## gdh-1 Glutamate dehydrogenase in Caenorhabditis elegans

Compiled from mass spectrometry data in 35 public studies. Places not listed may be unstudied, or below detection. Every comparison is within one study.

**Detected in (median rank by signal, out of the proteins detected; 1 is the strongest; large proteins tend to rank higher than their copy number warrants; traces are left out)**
L4 larva [no. 15 of 1700 (1 study)]
dauer larva [no. 21 of 3100 (1 study)]
young adult [no. 26 of 3000 (4 studies, 18 to 39)]
larva [no. 29 of 3300 (1 study)]
whole animal [no. 37 of 4300 (5 studies, 11 to 60)]
intestine [no. 32 of 2100 (1 study)]
whole body [no. 31 of 1800 (9 studies, middle half 17 to 75)]
whole body (Caenorhabditis elegans with Salmonella enterica) [no. 14 of 320 (1 study)]
whole organism [no. 60 of 3800 (7 studies, 23 to 170)]
adult worm [no. 79 of 2100 (1 study)]
gonad [no. 110 of 2500 (1 study)]
whole worm [no. 97 of 1400 (1 study)]
embryo [no. 160 of 1900 (1 study)]
germline [no. 120 of 720 (1 study)]

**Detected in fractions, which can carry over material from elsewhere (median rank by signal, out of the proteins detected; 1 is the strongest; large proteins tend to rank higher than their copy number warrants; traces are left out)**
larva, soluble fraction [no. 6 of 790 (1 study)]
whole-animal lysate, soluble fraction [no. 21 of 4000 (1 study)]
whole animal, insoluble fraction [no. 24 of 3900 (1 study)]
whole-animal lysate, insoluble fraction [no. 30 of 2700 (1 study)]
whole animal, polysomes [no. 160 of 2900 (1 study)]

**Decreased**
adult day 10 vs adult day 1 — single whole adult Caenorhabditis elegans worms — 1.9× (n=10)
adult day 10 vs adult day 5 — single whole adult Caenorhabditis elegans worms — 1.8× (n=10)
day 6 vs day 0, wild type — insoluble protein aggregates from Caenorhabditis elegans — 1.8× (n=3)
day 15 vs day 1 of adulthood, wild type — whole adult C. elegans worms — 1.8× (n=4)
200 µg/mL silica nanoparticles vs water mock control — whole 4-day-old adult Caenorhabditis elegans EG1285 unc-47p::GFP GABAergic reporter worms — 1.5× (n=6)

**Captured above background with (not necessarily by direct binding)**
TurboID::NPP-14 pull-down vs TurboID::PIE-1 3'UTR control — TurboID proximity-labelling pull-downs from adult Caenorhabditis elegans — 2.2× (n=3)

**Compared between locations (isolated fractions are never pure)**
gonad vs intestine, single-worm tissue — Caenorhabditis elegans — 3.4× lower (n=6)
gonad vs intestine, tissue pooled from five worms — Caenorhabditis elegans — 4.6× lower (n=4)
gonad vs intestine — Caenorhabditis elegans — 5.5× lower (n=3)